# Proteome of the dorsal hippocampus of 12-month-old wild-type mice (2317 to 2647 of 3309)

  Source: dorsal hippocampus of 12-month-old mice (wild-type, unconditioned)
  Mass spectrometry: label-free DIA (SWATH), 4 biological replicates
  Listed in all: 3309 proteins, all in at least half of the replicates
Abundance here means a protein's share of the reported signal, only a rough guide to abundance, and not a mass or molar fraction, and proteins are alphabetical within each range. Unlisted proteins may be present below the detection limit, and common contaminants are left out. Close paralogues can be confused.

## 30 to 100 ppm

| Gene | Accession | Description |
| --- | --- | --- |
| Aamdc | Q8R0P4 | Mth938 domain-containing protein |
| Abcb8 | Q9CXJ4 | Mitochondrial potassium channel ATP-binding subunit |
| Abcf2 | Q99LE6 | ATP-binding cassette sub-family F member 2 |
| Abhd14b | Q8VCR7 | Putative protein-lysine deacylase ABHD14B |
| Ablim2 | Q8BL65 | Actin-binding LIM protein 2 |
| Acads | Q07417 | Short-chain specific acyl-CoA dehydrogenase, mitochondrial |
| Acin1 | Q9JIX8 | Apoptotic chromatin condensation inducer in the nucleus |
| Acot2 | Q9QYR9 | Acyl-coenzyme A thioesterase 2, mitochondrial |
| Actr1b | Q8R5C5 | Beta-centractin |
| Adcy2 | Q80TL1 | Adenylate cyclase type 2 |
| Adgrb1 | Q3UHD1 | Adhesion G protein-coupled receptor B1 |
| Adh5 | P28474 | Alcohol dehydrogenase class-3 |
| Agap3 | Q8VHH5 | Arf-GAP with GTPase, ANK repeat and PH domain-containing protein 3 |
| Ahnak | E9Q616 | AHNAK nucleoprotein |
| Ak2 | Q9WTP6 | Adenylate kinase 2, mitochondrial |
| Aldh3b1 | Q80VQ0 | Aldehyde dehydrogenase family 3 member B1 |
| Amer2 | Q8CCJ4 | APC membrane recruitment protein 2 |
| Amfr | Q9R049 | E3 ubiquitin-protein ligase AMFR |
| Ankfy1 | Q810B6 | Rabankyrin-5 |
| Anln | Q8K298 | Anillin |
| Anxa3 | O35639 | Annexin A3 |
| App | P12023 | Amyloid-beta precursor protein |
| Arcn1 | Q5XJY5 | Coatomer subunit delta |
| Arf5 | P84084 | ADP-ribosylation factor 5 |
| Arhgap35 | Q91YM2 | Rho GTPase-activating protein 35 |
| Arhgap5 | P97393 | Rho GTPase-activating protein 5 |
| Arhgef9 | Q3UTH8 | Rho guanine nucleotide exchange factor 9 |
| Arl1 | P61211 | ADP-ribosylation factor-like protein 1 |
| Arsg | Q3TYD4 | Arylsulfatase G |
| Asl | Q91YI0 | Argininosuccinate lyase |
| Atp23 | G3UW46 | Mitochondrial inner membrane protease ATP23 |
| Atp6ap2 | Q9CYN9 | Renin receptor |
| Babam1 | Q3UI43 | BRISC and BRCA1-A complex member 1 |
| Bad | Q61337 | Bcl2-associated agonist of cell death |
| Bcas2 | Q9D287 | Pre-mRNA-splicing factor SPF27 |
| Bcr | Q6PAJ1 | Breakpoint cluster region protein |
| Blvrb | Q923D2 | Flavin reductase (NADPH) |
| Bmal2 | Q2VPD4 | Basic helix-loop-helix ARNT-like protein 2 |
| Brinp3 | Q499E0 | BMP/retinoic acid-inducible neural-specific protein 3 |
| Bud23 | Q9CY21 | 18S rRNA (guanine-N(7))-methyltransferase |
| Camk1d | Q8BW96 | Calcium/calmodulin-dependent protein kinase type 1D |
| Camk2d | Q6PHZ2 | Calcium/calmodulin-dependent protein kinase type II subunit delta |
| Capza1 | P47753 | F-actin-capping protein subunit alpha-1 |
| Cars1 | Q9ER72 | Cysteine--tRNA ligase, cytoplasmic |
| Cask | O70589 | Peripheral plasma membrane protein CASK |
| Cav1 | P49817 | Caveolin-1 |
| Ccs | Q9WU84 | Copper chaperone for superoxide dismutase |
| Cd180 | Q62192 | CD180 antigen |
| Cd200 | O54901 | OX-2 membrane glycoprotein |
| Cd47 | Q61735 | Leukocyte surface antigen CD47 |
| Cdc23 | Q8BGZ4 | Cell division cycle protein 23 homolog |
| Cdc34 | Q8CFI2 | Ubiquitin-conjugating enzyme E2 R1 |
| Cdk18 | Q04899 | Cyclin-dependent kinase 18 |
| Cdkl5 | A0A0G2JGW6 | Cyclin-dependent kinase-like 5 |
| Cers2 | Q924Z4 | Ceramide synthase 2 |
| Chmp6 | P0C0A3 | Charged multivesicular body protein 6 |
| Chp1 | P61022 | Calcineurin B homologous protein 1 |
| Clip1 | Q922J3 | CAP-Gly domain-containing linker protein 1 |
| Clvs1 | Q9D4C9 | Clavesin-1 |
| Cmpk2 | Q3U5Q7 | UMP-CMP kinase 2, mitochondrial |
| Cog5 | Q8C0L8 | Conserved oligomeric Golgi complex subunit 5 |
| Cog6 | Q8R3I3 | Conserved oligomeric Golgi complex subunit 6 |
| Commd8 | Q9CZG3 | COMM domain-containing protein 8 |
| Cp | Q61147 | Ceruloplasmin |
| Cpne3 | Q8BT60 | Copine-3 |
| Cpsf7 | Q8BTV2 | Cleavage and polyadenylation specificity factor subunit 7 |
| Cptp | Q8BS40 | Ceramide-1-phosphate transfer protein |
| Csad | Q9DBE0 | Cysteine sulfinic acid decarboxylase |
| Csnk2b | P67871 | Casein kinase II subunit beta |
| Cutc | Q9D8X1 | Copper homeostasis protein cutC homolog |
| Cyb5b | Q9CQX2 | Cytochrome b5 type B |
| Cyld | Q80TQ2 | Ubiquitin carboxyl-terminal hydrolase CYLD |
| Daam2 | Q80U19 | Disheveled-associated activator of morphogenesis 2 |
| Ddost | O54734 | Dolichyl-diphosphooligosaccharide--protein glycosyltransferase 48 kDa subunit |
| Dek | Q7TNV0 | Protein DEK |
| Dgkz | Q80UP3 | Diacylglycerol kinase zeta |
| Dhx15 | O35286 | ATP-dependent RNA helicase DHX15 |
| Diaph1 | O08808 | Protein diaphanous homolog 1 |
| Dmac2 | Q9D7K5 | Distal membrane-arm assembly complex protein 2 |
| Dpp6 | Q9Z218 | A-type potassium channel modulatory protein DPP6 |
| Dpp7 | Q9ET22 | Dipeptidyl peptidase 2 |
| Drg1 | P32233 | Developmentally-regulated GTP-binding protein 1 |
| Dst | Q91ZU6 | Dystonin |
| Dynlt1 | P51807 | Dynein light chain Tctex-type 1 |
| Echdc1 | Q9D9V3 | Ethylmalonyl-CoA decarboxylase |
| Eci2 | Q9WUR2 | Enoyl-CoA delta isomerase 2 |
| Edc4 | Q3UJB9 | Enhancer of mRNA-decapping protein 4 |
| Eea1 | Q8BL66 | Early endosome antigen 1 |
| Efr3b | Q6ZQ18 | Protein EFR3 homolog B |
| Egln3/Egln1 | Q91UZ4 | Prolyl hydroxylase EGLN3 |
| Eif2b2 | Q99LD9 | Translation initiation factor eIF2B subunit beta |
| Eif3b | Q8JZQ9 | Eukaryotic translation initiation factor 3 subunit B |
| Eif3k | Q9DBZ5 | Eukaryotic translation initiation factor 3 subunit K |
| Eif4a3 | Q91VC3 | Eukaryotic initiation factor 4A-III |
| Elmo2 | Q8BHL5 | Engulfment and cell motility protein 2 |
| Eml2 | Q7TNG5 | Echinoderm microtubule-associated protein-like 2 |
| Entpd2 | O55026 | Ectonucleoside triphosphate diphosphohydrolase 2 |
| Epb41l1 | Q9Z2H5 | Band 4.1-like protein 1 |
| Epm2aip1 | Q8VEH5 | EPM2A-interacting protein 1 |
| Eps15 | P42567 | Epidermal growth factor receptor substrate 15 |
| Erp44 | Q9D1Q6 | Endoplasmic reticulum resident protein 44 |
| Esyt1 | Q3U7R1 | Extended synaptotagmin-1 |
| Ewsr1 | Q61545 | RNA-binding protein EWS |
| Exoc4 | O35382 | Exocyst complex component 4 |
| Farsa | Q8C0C7 | Phenylalanine--tRNA ligase alpha subunit |
| Fez1 | Q8K0X8 | Fasciculation and elongation protein zeta-1 |
| Fkbp3 | Q62446 | Peptidyl-prolyl cis-trans isomerase FKBP3 |
| Fkbp4 | P30416 | Peptidyl-prolyl cis-trans isomerase FKBP4 |
| Fnbp1 | Q80TY0 | Formin-binding protein 1 |
| Folh1 | O35409 | Glutamate carboxypeptidase 2 |
| Gabarapl1 | Q8R3R8 | Gamma-aminobutyric acid receptor-associated protein-like 1 |
| Gabbr2 | Q80T41 | Gamma-aminobutyric acid type B receptor subunit 2 |
| Gabrb2 | P63137 | Gamma-aminobutyric acid receptor subunit beta-2 |
| Gba2 | Q69ZF3 | Non-lysosomal glucosylceramidase |
| Gcsh | Q91WK5 | Glycine cleavage system H protein, mitochondrial |
| Gga3 | Q8BMI3 | ADP-ribosylation factor-binding protein GGA3 |
| Ggps1 | Q9WTN0 | Geranylgeranyl pyrophosphate synthase |
| Glmn | Q8BZM1 | Glomulin |
| Gmppb | Q8BTZ7 | Mannose-1-phosphate guanylyltransferase catalytic subunit beta |
| Golt1b | Q9CR60 | Vesicle transport protein GOT1B |
| Gsk3b | Q9WV60 | Glycogen synthase kinase-3 beta |
| Gsn | P13020 | Gelsolin |
| H2ac20/Hist2h2aa1 | Q64523 | Histone H2A type 2-C |
| Haghl | Q9DB32 | Hydroxyacylglutathione hydrolase-like protein |
| Hccs | P53702 | Holocytochrome c-type synthase |
| Hectd3 | Q3U487 | E3 ubiquitin-protein ligase HECTD3 |
| Hint2 | Q9D0S9 | Adenosine 5'-monophosphoramidase HINT2 |
| Hnrnph3 | D3YWT1 | Heterogeneous nuclear ribonucleoprotein H3 |
| Hnrnpll | Q921F4 | Heterogeneous nuclear ribonucleoprotein L-like |
| Hspb1 | P14602 | Heat shock protein beta-1 |
| Hycc1/Hycc2 | Q6P9N1 | Hyccin |
| Ift22 | Q9DAI2 | Intraflagellar transport protein 22 homolog |
| Inpp4a | Q9EPW0 | Inositol polyphosphate-4-phosphatase type I A |
| Inpp5j | P59644 | Phosphatidylinositol 4,5-bisphosphate 5-phosphatase A |
| Iqsec1 | Q8R0S2 | IQ motif and SEC7 domain-containing protein 1 |
| Ist1 | Q9CX00 | IST1 homolog |
| Itga6 | Q61739 | Integrin alpha-6 |
| Itgb1 | P09055 | Integrin beta-1 |
| Jam3 | Q9D8B7 | Junctional adhesion molecule C |
| Jpt1 | P97825 | Jupiter microtubule associated homolog 1 |
| Kars1 | Q99MN1 | Lysine--tRNA ligase |
| Kcnc3 | Q63959 | Voltage-gated potassium channel KCNC3 |
| Kcnip2 | Q9JJ69 | A-type potassium channel modulatory protein KCNIP2 |
| Kcnj6 | P48542 | G protein-activated inward rectifier potassium channel 2 |
| Kcnn2 | P58390 | Small conductance calcium-activated potassium channel protein 2 |
| Kctd12 | Q6WVG3 | BTB/POZ domain-containing protein KCTD12 |
| Kidins220 | A0A1Y7VME9 | Kinase D-interacting substrate of 220 kDa |
| Kifbp | Q6ZPU9 | KIF-binding protein |
| Kifc2 | O08672 | Kinesin-like protein KIFC2 |
| Kyat1 | Q8BTY1 | Kynurenine--oxoglutarate transaminase 1 |
| Larp1 | Q6ZQ58 | La-related protein 1 |
| Lars1 | Q8BMJ2 | Leucine--tRNA ligase, cytoplasmic |
| Lars2 | Q8VDC0 | Probable leucine--tRNA ligase, mitochondrial |
| Lin7a | Q8JZS0 | Protein lin-7 homolog A |
| Lmnb1 | P14733 | Lamin-B1 |
| Lmnb2 | P21619 | Lamin-B2 |
| Lrrc4b | P0C192 | Leucine-rich repeat-containing protein 4B |
| Lrrc57 | Q9D1G5 | Leucine-rich repeat-containing protein 57 |
| Lrrc7 | Q80TE7 | Leucine-rich repeat-containing protein 7 |
| Macrod2 | Q3UYG8 | ADP-ribose glycohydrolase MACROD2 |
| Magi2 | Q9WVQ1 | Membrane-associated guanylate kinase, WW and PDZ domain-containing protein 2 |
| Map2k7 | Q8CE90 | Dual specificity mitogen-activated protein kinase kinase 7 |
| Mapt | P10637 | Microtubule-associated protein tau |
| Mcrip1 | Q3UGS4 | Mapk-regulated corepressor-interacting protein 1 |
| Micu1 | Q8VCX5 | Calcium uptake protein 1, mitochondrial |
| Mpv17l | Q99MS3 | Mpv17-like protein |
| Mrpl18 | Q9CQL5 | Large ribosomal subunit protein uL18m |
| Mrpl34 | Q99N91 | Large ribosomal subunit protein bL34m |
| Mrps27 | Q8BK72 | Small ribosomal subunit protein mS27 |
| Mrps28 | Q9CY16 | Small ribosomal subunit protein bS1m |
| mt-Nd2 | P03893 | NADH-ubiquinone oxidoreductase chain 2 |
| Mtnd4 | P03911 | NADH-ubiquinone oxidoreductase chain 4 |
| Mtx3 | D3YTP3 | Metaxin |
| Naa38 | Q9D2U5 | N-alpha-acetyltransferase 38, NatC auxiliary subunit |
| Naa50 | Q6PGB6 | N-alpha-acetyltransferase 50 |
| Ncln | Q8VCM8 | BOS complex subunit NCLN |
| Ndrg2 | Q9QYG0 | Protein NDRG2 |
| Ndufs4 | Q9CXZ1 | NADH dehydrogenase [ubiquinone] iron-sulfur protein 4, mitochondrial |
| Nedd4l | Q8CFI0 | E3 ubiquitin-protein ligase NEDD4-like |
| Negr1 | Q80Z24 | Neuronal growth regulator 1 |
| Nelfb | Q8C4Y3 | Negative elongation factor B |
| Nenf | Q9CQ45 | Neudesin |
| Ngb | Q9ER97 | Neuroglobin |
| Nr1i3 | O35627 | Nuclear receptor subfamily 1 group I member 3 |
| Nsdhl | Q9R1J0 | Sterol-4-alpha-carboxylate 3-dehydrogenase, decarboxylating |
| Nudt16 | Q6P3D0 | U8 snoRNA-decapping enzyme |
| Nup155 | Q99P88 | Nuclear pore complex protein Nup155 |
| Nup214 | Q80U93 | Nuclear pore complex protein Nup214 |
| Osbpl8 | B9EJ86 | Oxysterol-binding protein-related protein 8 |
| P2ry12 | Q9CPV9 | P2Y purinoceptor 12 |
| Pak2 | Q8CIN4 | Serine/threonine-protein kinase PAK 2 |
| Paox | Q8C0L6 | Peroxisomal N(1)-acetyl-spermine/spermidine oxidase |
| Papss1 | Q60967 | Bifunctional 3'-phosphoadenosine 5'-phosphosulfate synthase 1 |
| Pcbd1 | P61458 | Pterin-4-alpha-carbinolamine dehydratase |
| Pcyt1a | P49586 | Choline-phosphate cytidylyltransferase A |
| Pcyt1b | Q811Q9 | Choline-phosphate cytidylyltransferase B |
| Pdlim5 | Q8CI51 | PDZ and LIM domain protein 5 |
| Pdxdc1 | Q99K01 | Pyridoxal-dependent decarboxylase domain-containing protein 1 |
| Pdzd11 | Q9CZG9 | PDZ domain-containing protein 11 |
| Pfdn2 | O70591 | Prefoldin subunit 2 |
| Pip4p1 | Q3TWL2 | Type 1 phosphatidylinositol 4,5-bisphosphate 4-phosphatase |
| Pkp4 | Q68FH0 | Plakophilin-4 |
| Plaat3 | Q8R3U1 | Phospholipase A and acyltransferase 3 |
| Plekhb1 | Q9QYE9 | Pleckstrin homology domain-containing family B member 1 |
| Pmm1 | O35621 | Phosphomannomutase 1 |
| Polr2m | A0A3B2WBC6 | Polymerase (RNA) II (DNA directed) polypeptide M |
| Pon2 | Q62086 | Serum paraoxonase/arylesterase 2 |
| Ppcdc | Q8BZB2 | Phosphopantothenoylcysteine decarboxylase |
| Ppcs | Q8VDG5 | Phosphopantothenate--cysteine ligase |
| Ppfia2 | Q8BSS9 | Liprin-alpha-2 |
| Ppp6r1 | Q7TSI3 | Serine/threonine-protein phosphatase 6 regulatory subunit 1 |
| Ppt2 | O35448 | Lysosomal thioesterase PPT2 |
| Prelid3a | Q8VE85 | PRELI domain containing protein 3A |
| Prmt8 | Q6PAK3 | Protein arginine N-methyltransferase 8 |
| Prpsap1 | Q9D0M1 | Phosphoribosyl pyrophosphate synthase-associated protein 1 |
| Prune1 | Q8BIW1 | Exopolyphosphatase PRUNE1 |
| Psd | Q5DTT2 | PH and SEC7 domain-containing protein 1 |
| Ptcd3 | Q14C51 | Small ribosomal subunit protein mS39 |
| Ptgds | O09114 | Prostaglandin-H2 D-isomerase |
| Ptn | P63089 | Pleiotrophin |
| Ptp4a2 | O70274 | Protein tyrosine phosphatase type IVA 2 |
| Ptpra | P18052 | Receptor-type tyrosine-protein phosphatase alpha |
| Pxk | Q8BX57 | PX domain-containing protein kinase-like protein |
| Q9D7E4 | Q9D7E4 | UPF0449 protein C19orf25 homolog |
| Rab12 | P35283 | Ras-related protein Rab-12 |
| Rab1b | Q9D1G1 | Ras-related protein Rab-1B |
| Rabgap1 | A2AWA9 | Rab GTPase-activating protein 1 |
| Rabggta | Q9JHK4 | Geranylgeranyl transferase type-2 subunit alpha |
| Ralgapb | Q8BQZ4 | Ral GTPase-activating protein subunit beta |
| Rapgefl1 | Q68EF8 | Rap guanine nucleotide exchange factor-like 1 |
| Rbm39 | Q8VH51 | RNA-binding protein 39 |
| Reep5 | Q60870 | Receptor expression-enhancing protein 5 |
| Reps1 | O54916 | RalBP1-associated Eps domain-containing protein 1 |
| Retreg2 | Q6NS82 | Reticulophagy regulator 2 |
| Retreg3 | Q9CQV4 | Reticulophagy regulator 3 |
| Rexo2 | Q9D8S4 | Oligoribonuclease, mitochondrial |
| Rgs20 | Q9QZB1 | Regulator of G-protein signaling 20 |
| Rgs3 | Q9DC04 | Regulator of G-protein signaling 3 |
| Rheb | Q921J2 | GTP-binding protein Rheb |
| Rilpl1 | Q9JJC6 | RILP-like protein 1 |
| RO60 | O08848 | RNA-binding protein Ro60 |
| Rpl11 | Q9CXW4 | Large ribosomal subunit protein uL5 |
| Rpl18 | P35980 | Large ribosomal subunit protein eL18 |
| Rpl23a | P62751 | Large ribosomal subunit protein uL23 |
| Rpl35 | Q6ZWV7 | Large ribosomal subunit protein uL29 |
| Rpl35a | O55142 | Large ribosomal subunit protein eL33 |
| Rpl39 | P62892 | Large ribosomal subunit protein eL39 |
| Rpn2 | Q9DBG6 | Dolichyl-diphosphooligosaccharide--protein glycosyltransferase subunit 2 |
| Rps20 | P60867 | Small ribosomal subunit protein uS10 |
| Rps9 | Q6ZWN5 | Small ribosomal subunit protein uS4 |
| Rtn4r | Q99PI8 | Reticulon-4 receptor |
| Rusf1 | Q91W34 | RUS family member 1 |
| Ruvbl2 | Q9WTM5 | RuvB-like 2 |
| Ryr1/Ryr2 | E9PZQ0 | Ryanodine receptor 1 |
| Sarnp | Q9D1J3 | SAP domain-containing ribonucleoprotein |
| Scg3 | P47867 | Secretogranin-3 |
| Scn4b | Q7M729 | Sodium channel regulatory subunit beta-4 |
| Sdsl | Q8R238 | Serine dehydratase-like |
| Serpina1b/Serpina1e | P22599 | Alpha-1-antitrypsin 1-2 |
| Serpinb9 | O08797 | Leukocyte elastase inhibitor |
| Sf3a1 | Q8K4Z5 | Splicing factor 3A subunit 1 |
| Sgsm1 | Q8BPQ7 | Small G protein signaling modulator 1 |
| Sgtb | Q8VD33 | Small glutamine-rich tetratricopeptide repeat-containing protein beta |
| Sh3gl3 | Q62421 | Endophilin-A3 |
| Shank2 | Q80Z38 | SH3 and multiple ankyrin repeat domains protein 2 |
| Shmt2 | Q9CZN7 | Serine hydroxymethyltransferase, mitochondrial |
| Shroom2 | A2ALU4 | Protein Shroom2 |
| Sirt5 | Q8K2C6 | NAD-dependent protein deacylase sirtuin-5, mitochondrial |
| Slc14a1 | Q8VHL0 | Urea transporter 1 |
| Slc25a40 | Q8BGP6 | Mitochondrial glutathione transporter SLC25A40 |
| Slc26a6 | Q8CIW6 | Solute carrier family 26 member 6 |
| Slc4a3 | P16283 | Anion exchange protein 3 |
| Slc6a7 | Q6PGE7 | Sodium-dependent proline transporter |
| Slco1a4 | Q9EP96 | Solute carrier organic anion transporter family member 1A4 |
| Slitrk3 | Q810B9 | SLIT and NTRK-like protein 3 |
| Smap1 | Q91VZ6 | Stromal membrane-associated protein 1 |
| Smarcc2 | Q6PDG5 | SWI/SNF complex subunit SMARCC2 |
| Smpd1 | Q04519 | Sphingomyelin phosphodiesterase |
| Smyd3 | Q9CWR2 | Histone-lysine N-methyltransferase SMYD3 |
| Smyd5 | Q3TYX3 | Protein-lysine N-trimethyltransferase SMYD5 |
| Snrnp200 | Q6P4T2 | U5 small nuclear ribonucleoprotein 200 kDa helicase |
| Snrpa | Q62189 | U1 small nuclear ribonucleoprotein A |
| Snrpd1 | P62315 | Small nuclear ribonucleoprotein Sm D1 |
| Snrpd2 | P62317 | Small nuclear ribonucleoprotein Sm D2 |
| Sparc | P07214 | SPARC |
| Srp14 | P16254 | Signal recognition particle 14 kDa protein |
| Srp54 | P14576 | Signal recognition particle subunit SRP54 |
| Srsf2 | Q62093 | Serine/arginine-rich splicing factor 2 |
| Stub1 | Q9WUD1 | E3 ubiquitin-protein ligase CHIP |
| Stxbp5 | Q8K400 | Syntaxin-binding protein 5 |
| Stxbp6 | Q8R3T5 | Syntaxin-binding protein 6 |
| Sub1 | P11031 | Activated RNA polymerase II transcriptional coactivator p15 |
| Synrg | Q5SV85 | Synergin gamma |
| Sypl1 | O09117 | Synaptophysin-like protein 1 |
| Tars3 | Q8BLY2 | Threonine--tRNA ligase 2, cytoplasmic |
| Tkfc | Q8VC30 | Triokinase/FMN cyclase |
| Tm2d1 | Q99MB3 | TM2 domain-containing protein 1 |
| Tm2d3 | Q8BJ83 | TM2 domain-containing protein 3 |
| Tmem132a | Q922P8 | Transmembrane protein 132A |
| Tnfaip8l3 | Q3TBL6 | Tumor necrosis factor alpha-induced protein 8-like protein 3 |
| Tomm40 | Q9QYA2 | Mitochondrial import receptor subunit TOM40 homolog |
| Tor1b | Q9ER41 | Torsin-1B |
| Tpbg | Q9Z0L0 | Trophoblast glycoprotein |
| Trip12 | G5E870 | E3 ubiquitin-protein ligase TRIP12 |
| Trnt1 | Q8K1J6 | CCA tRNA nucleotidyltransferase 1, mitochondrial |
| Tsg101 | Q61187 | Tumor susceptibility gene 101 protein |
| Tstd3 | Q9D0B5 | Thiosulfate sulfurtransferase/rhodanese-like domain-containing protein 3 |
| Ttc7b | E9Q6P5 | Tetratricopeptide repeat protein 7B |
| Tubb2b | Q9CWF2 | Tubulin beta-2B chain |
| Txndc12 | Q9CQU0 | Thioredoxin domain-containing protein 12 |
| Uba6 | Q8C7R4 | Ubiquitin-like modifier-activating enzyme 6 |
| Ubap2l | Q80X50 | Ubiquitin-associated protein 2-like |
| Ube2b | P63147 | Ubiquitin-conjugating enzyme E2 B |
| Ube2z | Q3UE37 | Ubiquitin-conjugating enzyme E2 Z |
| Ubfd1 | Q78JW9 | Ubiquitin domain-containing protein UBFD1 |
| Ubxn4 | Q8VCH8 | UBX domain-containing protein 4 |
| Uimc1 | Q5U5Q9 | BRCA1-A complex subunit RAP80 |
| Usp39 | Q3TIX9 | Ubiquitin carboxyl-terminal hydrolase 39 |
| Vezt | Q3ZK22 | Vezatin |
| Vps28 | Q9D1C8 | Vacuolar protein sorting-associated protein 28 homolog |
| Vta1 | Q9CR26 | Vacuolar protein sorting-associated protein VTA1 homolog |
| Vti1b | O88384 | Vesicle transport through interaction with t-SNAREs homolog 1B |
| Wdr47 | Q8CGF6 | WD repeat-containing protein 47 |
| Wdr48 | Q8BH57 | WD repeat-containing protein 48 |
| Wfs1 | P56695 | Wolframin |
| Wipf2 | Q6PEV3 | WAS/WASL-interacting protein family member 2 |
| Wipi2 | Q80W47 | WD repeat domain phosphoinositide-interacting protein 2 |
| Wnk2 | Q3UH66 | Serine/threonine-protein kinase WNK2 |
| Xpo6 | Q924Z6 | Exportin-6 |
| Yjefn3 | F6W8I0 | YjeF N-terminal domain-containing protein 3 |
| Zyg11b | Q3UFS0 | Protein zyg-11 homolog B |